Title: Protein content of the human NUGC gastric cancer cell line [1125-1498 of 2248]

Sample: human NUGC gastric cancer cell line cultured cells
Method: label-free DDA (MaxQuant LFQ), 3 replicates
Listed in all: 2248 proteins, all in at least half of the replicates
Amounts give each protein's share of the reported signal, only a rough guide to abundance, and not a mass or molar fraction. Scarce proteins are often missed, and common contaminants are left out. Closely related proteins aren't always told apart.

SAR1A	91 ppm
GALK1	90 ppm
ARPC5L	90 ppm
MCTS1	90 ppm
MRPL10	90 ppm
LARP1	89 ppm
SUGT1	89 ppm
RAD50	89 ppm
VPS26A	89 ppm
GPRC5A	89 ppm
CRK	89 ppm
PGRMC2	88 ppm
PARP4	88 ppm
GTF2F1	88 ppm
CTSB	88 ppm
USP39	88 ppm
NAE1	88 ppm
DNAJC7	88 ppm
ATL2	87 ppm
EBNA1BP2	87 ppm
ACBD5	87 ppm
CEBPZ	87 ppm
ARL6IP5	87 ppm
GRB2	87 ppm
UFD1	87 ppm
NIPSNAP1	87 ppm
PNN	87 ppm
NDUFS2	86 ppm
METAP1	86 ppm
SMS	86 ppm
ABCC3	86 ppm
SCAMP3	86 ppm
TPP2	86 ppm
UBE2D2/UBE2D3	86 ppm
HAT1	85 ppm
PSMD5	85 ppm
NIPSNAP2	85 ppm
NSDHL	85 ppm
RHOC	85 ppm
LMO7	85 ppm
SUCLA2	84 ppm
PPP5C	84 ppm
AGK	84 ppm
ZFR	84 ppm
PPP1R7	84 ppm
SEC23B	84 ppm
CHCHD3	84 ppm
MYDGF	83 ppm
FDXR	83 ppm
SELENBP1	83 ppm
POF1B	83 ppm
DNAJA3	83 ppm
MRPL44	83 ppm
TK1	83 ppm
STAT6	83 ppm
BTF3L4	82 ppm
MRPS27	82 ppm
MAL2	82 ppm
PGRMC1	82 ppm
USO1	82 ppm
TIMM50	82 ppm
TOMM22	82 ppm
CNPY2	81 ppm
NUTF2	81 ppm
EFHD2	81 ppm
EMC1	81 ppm
DNAJA2	81 ppm
RETSAT	81 ppm
GTF2F2	81 ppm
POR	81 ppm
STK24	80 ppm
PXN	80 ppm
TJP1	80 ppm
CRIP2	80 ppm
SMARCC2	80 ppm
HEATR1	80 ppm
ECPAS	80 ppm
BAIAP2	80 ppm
TESC	80 ppm
MRPL38	79 ppm
CNOT1	79 ppm
CYB5R2	79 ppm
THEM6	79 ppm
EIF4E	79 ppm
NDUFB9	78 ppm
LMAN2	78 ppm
UFL1	78 ppm
LLGL2	78 ppm
PSMD10	78 ppm
ILVBL	78 ppm
YKT6	78 ppm
IDI1	77 ppm
NUP214	77 ppm
ME1	77 ppm
SH3KBP1	77 ppm
MRPS7	77 ppm
ACSL5	77 ppm
NXF1	77 ppm
CTBP1	77 ppm
TSNAX	77 ppm
ERMP1	77 ppm
ARF4	77 ppm
RPS6KA1	76 ppm
PEPD	76 ppm
NDUFAB1	76 ppm
NSFL1C	76 ppm
SPTLC1	76 ppm
TMED7/TICAM2	76 ppm
AKR1B1	75 ppm
MAP2K1	75 ppm
M6PR	75 ppm
PRPF4	75 ppm
PLAA	75 ppm
CLPX	75 ppm
ARHGAP4	75 ppm
GDI1	75 ppm
BDH1	75 ppm
GRSF1	75 ppm
FLOT2	75 ppm
PDS5A	75 ppm
VPS29	75 ppm
MRPL11	75 ppm
TRIM72	75 ppm
CPT2	75 ppm
CANT1	75 ppm
PRPF40A	74 ppm
PRKCA/PRKCB	74 ppm
SNW1	74 ppm
SKP1	74 ppm
G3BP2	74 ppm
ACSL4	74 ppm
SNRPB2	74 ppm
AGPS	74 ppm
CAPN5	74 ppm
STT3A	74 ppm
PRODH	74 ppm
PCMT1	74 ppm
MMS19	73 ppm
RAD23B	73 ppm
RHOT2	73 ppm
SEC63	73 ppm
GOLGB1	73 ppm
RALA	73 ppm
UBA3	73 ppm
LUC7L3	73 ppm
RNPS1	73 ppm
VAMP3/VAMP2	73 ppm
XPO7	73 ppm
SEC23IP	72 ppm
PIGR	72 ppm
PLCB3	72 ppm
PREB	72 ppm
ISOC2	72 ppm
ARHGEF1	72 ppm
PDHB	72 ppm
NCLN	72 ppm
PITPNB	72 ppm
AP2A1	72 ppm
PTCD3	72 ppm
WDR12	72 ppm
LYPLA1	72 ppm
SRM	72 ppm
YARS2	72 ppm
WDR5	71 ppm
GSS	71 ppm
BAIAP2L1	71 ppm
HSPA4L	71 ppm
CHMP5	71 ppm
DCTN2	71 ppm
MYO15B	71 ppm
UTRN	71 ppm
PYCR3	71 ppm
HNRNPH2	71 ppm
SAE1	71 ppm
PYGL	71 ppm
PPP6R3	71 ppm
NDUFA8	71 ppm
SCD	70 ppm
HMGCS1	70 ppm
CTNNA2	70 ppm
IDH3G	70 ppm
STX12	70 ppm
CRKL	70 ppm
MRPL1	70 ppm
SF3B6	70 ppm
ATXN10	70 ppm
GRPEL1	70 ppm
NUBP2	70 ppm
UQCRQ	70 ppm
RAB21	69 ppm
ACAD9	69 ppm
BZW1	69 ppm
DAD1	68 ppm
PPIL1	68 ppm
MAT2B	68 ppm
SRPRA	68 ppm
DAP3	68 ppm
FAM98B	68 ppm
HMBS	68 ppm
SRSF11	68 ppm
TNFAIP2	68 ppm
NDRG2	68 ppm
UBFD1	68 ppm
IPO9	68 ppm
TM9SF2	67 ppm
RPS23	67 ppm
NAA15	67 ppm
RECQL	67 ppm
MLEC	67 ppm
DNAJC8	66 ppm
LUC7L2/FMC1	66 ppm
NOL11	66 ppm
CNN2	66 ppm
ASL	66 ppm
AP3B1	66 ppm
PPAT	66 ppm
MKI67	65 ppm
SKIC8	65 ppm
TMEM165	65 ppm
KPNA1	65 ppm
BRI3BP	65 ppm
MRPL4	65 ppm
CERS2	65 ppm
PDLIM4	65 ppm
FECH	65 ppm
RFC4	65 ppm
SERPINB6	65 ppm
NAA10	65 ppm
SMC4	65 ppm
SCYL1	65 ppm
COPS2	64 ppm
PRPF6	64 ppm
NDUFB6	64 ppm
IRF2BP2	64 ppm
XPO5	64 ppm
CRAT	64 ppm
PDCD11	64 ppm
RAE1	64 ppm
SPCS1	64 ppm
MSH6	64 ppm
SLC25A11	64 ppm
PPID	64 ppm
RPRD1B	64 ppm
TRMT112	64 ppm
COPS4	64 ppm
MOGS	63 ppm
ATP5PF	63 ppm
GNPDA1/GNPDA2	63 ppm
PRKAR2A	63 ppm
PCYT2	63 ppm
SLC2A1	63 ppm
SLTM	63 ppm
PWP2	63 ppm
NUCKS1	63 ppm
ASRGL1	63 ppm
PMPCB	63 ppm
MSI2	62 ppm
METAP2	62 ppm
MYO6	62 ppm
TBXAS1	62 ppm
CLNS1A	62 ppm
HPDL	62 ppm
SNX5	62 ppm
MUC13	62 ppm
COPS3	62 ppm
FKBP11	62 ppm
AP3M1	62 ppm
PYCR2	61 ppm
DBI	61 ppm
TARDBP	61 ppm
CORO7	61 ppm
TASOR2	61 ppm
AHR	61 ppm
IDH3B	61 ppm
OAT	60 ppm
RPL35	60 ppm
FBLL1	60 ppm
RPL7L1	60 ppm
VTA1	60 ppm
MCU	60 ppm
AKR7A2	60 ppm
TMEM214	60 ppm
STAT1	60 ppm
PUS1	60 ppm
COPS6	60 ppm
PON2	60 ppm
NDRG1	60 ppm
DIABLO	59 ppm
TXNDC17	59 ppm
VPS4B	59 ppm
GSK3B	59 ppm
CCDC6	59 ppm
MRPL40	59 ppm
ACBD3	59 ppm
STAU1	59 ppm
PPP4R2	58 ppm
ARFIP1	58 ppm
PACSIN2	58 ppm
CALU	58 ppm
UBXN1	58 ppm
RAD21	58 ppm
RDH10	58 ppm
POLR2H	58 ppm
SUMF2	58 ppm
GPX2	58 ppm
TNS3	58 ppm
DPM1	57 ppm
SEC24D	57 ppm
NAA50	57 ppm
DUSP3	57 ppm
MRPL39	57 ppm
IL1RN	57 ppm
PRPF31	57 ppm
CAPN2	57 ppm
RFC5	57 ppm
MRPL45	57 ppm
CLTA	57 ppm
MTHFD2	57 ppm
CPSF7	56 ppm
UBXN4	56 ppm
CARHSP1	56 ppm
PPP1R8	56 ppm
DDX54	56 ppm
ADH5	56 ppm
SHMT1	56 ppm
SCFD1	56 ppm
DNMT1	56 ppm
MAVS	56 ppm
SLC4A2	56 ppm
PSMD8	55 ppm
FAHD2A/FAHD2B	55 ppm
MRPS22	55 ppm
GRWD1	55 ppm
SACM1L	55 ppm
XPNPEP1	55 ppm
TIGAR	55 ppm
SYNE2	55 ppm
AIP	55 ppm
SLC30A7	55 ppm
VCAN	55 ppm
CKAP4	55 ppm
SMU1	55 ppm
DDRGK1	55 ppm
SCO1	55 ppm
HKDC1	55 ppm
SYMPK	55 ppm
UBA5	54 ppm
JPT2	54 ppm
CYFIP1	54 ppm
CD2AP	54 ppm
SFXN3	54 ppm
KRR1	54 ppm
BLVRA	54 ppm
PDCD10	54 ppm
RBX1	54 ppm
EHD2	54 ppm
EIF2B5	54 ppm
WBP11	54 ppm
MPI	54 ppm
RPIA	54 ppm
UBAP2	54 ppm
SERPINB5	54 ppm
ENSA	54 ppm
CUL3	54 ppm
SRC	53 ppm
PDCD5	53 ppm
S100A10	53 ppm
GSTK1	53 ppm
TIAL1	53 ppm
GSN	53 ppm
RAP2B	53 ppm
PPP4C	53 ppm
LSM14B	52 ppm
UBE2M	52 ppm